**gpa-12 Guanine nucleotide-binding protein alpha-12 subunit, Caenorhabditis elegans**

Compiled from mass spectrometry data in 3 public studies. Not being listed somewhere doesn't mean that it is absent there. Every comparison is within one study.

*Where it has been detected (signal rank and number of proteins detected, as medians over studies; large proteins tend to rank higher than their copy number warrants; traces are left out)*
whole body [no. 2500 of 5000 (2 studies, 2000 to 3000)]
L4 larva [no. 3200 of 6000 (1 study)]
young adult [no. 3400 of 4900 (1 study)]

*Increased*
day 15 vs day 1 of adulthood, wild type — whole adult C. elegans worms — 2.1× (n=4)
daf-2(e1370) vs wild type, both at day 15 of adulthood — whole adult C. elegans worms — 2.8× (n=4)